== DnaJ protein, putative (PBANKA_0706800) in Plasmodium berghei ==

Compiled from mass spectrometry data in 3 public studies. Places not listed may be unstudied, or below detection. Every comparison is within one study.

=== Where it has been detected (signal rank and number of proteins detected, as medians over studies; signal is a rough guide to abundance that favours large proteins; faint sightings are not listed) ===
schizonts [rank 55 of 1800 (1 study)]
zygotes [rank 560 of 1200 (1 study)]

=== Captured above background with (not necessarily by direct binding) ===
anti-RFP pull-downs from Plasmodium berghei ANKA gametocytes | mCherry-PP1c pull-down vs wild-type control pull-down | 3.8× (n=5)